Title: SM with a 16:0 acyl chain

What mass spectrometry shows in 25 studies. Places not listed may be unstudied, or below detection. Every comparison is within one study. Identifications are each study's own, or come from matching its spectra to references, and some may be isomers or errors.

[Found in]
• blood plasma (Homo sapiens)  3 studies
• blood serum (Mus musculus)  2 studies
• scalp (Homo sapiens)  1 study
• blood serum (Homo sapiens)  1 study
• liver (Homo sapiens)  1 study
• umbilical cord blood plasma (Homo sapiens)  1 study
• red blood cells (Homo sapiens)  1 study
• clear cell renal cell carcinoma (Homo sapiens)  1 study
• kidney (Homo sapiens)  1 study
• brain (Mus musculus)  1 study
• hindbrain (Mus musculus)  1 study
• spinal cord (Mus musculus)  1 study
• lung (Mus musculus)  1 study
• blood (Mus musculus)  1 study
• liver (Mus musculus)  1 study
• entorhinal cortex (Mus musculus)  1 study
• primary visual cortex (Mus musculus)  1 study
• Fh1fl/fl cells (Mus musculus)  1 study
• Fh1-/- cells (Mus musculus)  1 study
• mesenchymal stem cells (Mus musculus)  1 study
• red blood cells (Mus musculus)  1 study
• small cell lung cancer cells (Mus musculus)  1 study
• blood plasma (Rattus norvegicus)  1 study
• blood serum (Rattus norvegicus)  1 study
• cultured cells (Trypanosoma brucei brucei)  1 study

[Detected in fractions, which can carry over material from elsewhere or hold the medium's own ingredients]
• endometrial mesenchymal stem cells, culture medium (Homo sapiens)  1 study
• mesenchymal stem cells, cytosol (Mus musculus)  1 study
• mesenchymal stem cells, mitochondria (Mus musculus)  1 study

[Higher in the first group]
• plasma of male Sprague-Dawley rats; isoproterenol-induced myocardial ischemia vs control: 1.8-fold (n=6)

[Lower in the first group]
• blood plasma of male Wistar rats; Roux-en-Y gastric bypass vs diet-induced obesity without surgery: 1.7-fold (n=4)
• cultured bloodstream-form Trypanosoma brucei brucei strain 427 cells; MMV688279 (0.5 µM, 5 h) vs DMSO: 2.8-fold (n=4)
• cultured bloodstream-form Trypanosoma brucei brucei strain 427 cells; MMV688776 (0.5 µM, 5 h) vs DMSO: 1.9-fold (n=3)
• cultured bloodstream-form Trypanosoma brucei brucei strain 427 cells; MMV688796 (0.5 µM, 5 h) vs DMSO: 3-fold (n=3)
• cultured bloodstream-form Trypanosoma brucei brucei strain 427 cells; MMV688797 (0.5 µM, 5 h) vs DMSO: 3.1-fold (n=4)
• cultured bloodstream-form Trypanosoma brucei brucei strain 427 cells; MMV688958 (0.5 µM, 5 h) vs DMSO: 2.3-fold (n=4)